## PF3D7_1127800 (TFIIS central domain-containing protein, putative) in Plasmodium falciparum

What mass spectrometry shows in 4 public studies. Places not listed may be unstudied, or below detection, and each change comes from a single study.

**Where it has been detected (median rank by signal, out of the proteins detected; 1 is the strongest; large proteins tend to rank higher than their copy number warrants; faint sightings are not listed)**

- cultured cells (Plasmodium falciparum with Homo sapiens)	#1700 of 2600 (1 study)
- cultured cells	#2100 of 3800 (2 studies, 1800 to 2400)
- gametocytes	#2300 of 4300 (1 study)
- asexual blood stage (Plasmodium falciparum with Homo sapiens)	#2700 of 5900 (1 study)